**Polar metabolites in suspended particles at 175 m versus the deep chlorophyll maximum in the North Pacific Subtropical Gyre**

Particulate matter was collected on 0.2 µm filters from seawater at 175 m and at the deep chlorophyll maximum along a transect across an eddy pair in the North Pacific Subtropical Gyre. The deep chlorophyll maximum lies near the base of the sunlit layer, while 175 m is below it, where living phytoplankton are scarce. Polar metabolites were measured by targeted HILIC mass spectrometry in negative ion mode.

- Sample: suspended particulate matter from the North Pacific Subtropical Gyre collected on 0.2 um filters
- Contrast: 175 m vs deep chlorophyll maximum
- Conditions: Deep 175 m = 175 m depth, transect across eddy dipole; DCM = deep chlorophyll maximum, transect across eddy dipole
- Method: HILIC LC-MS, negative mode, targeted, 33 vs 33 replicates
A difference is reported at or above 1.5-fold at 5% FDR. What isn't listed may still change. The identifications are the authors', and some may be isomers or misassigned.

Of 7 compounds compared, none was higher and 6 lower in “Deep 175 m” than in “DCM”.

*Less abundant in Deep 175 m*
metabolite,fold change
Sucrose,36×
AMP,17×
3-Sulfopropanediol,15×
Isethionic acid,6.8×
Taurine,4.7×
Pyroglutamic acid,3.3×

Every compound that changes is lower at 175 m, with sucrose and AMP falling the most. Because concentrations are expressed per litre of seawater, much of this decline reflects far less particulate biomass below the sunlit layer, not only a change in cell composition.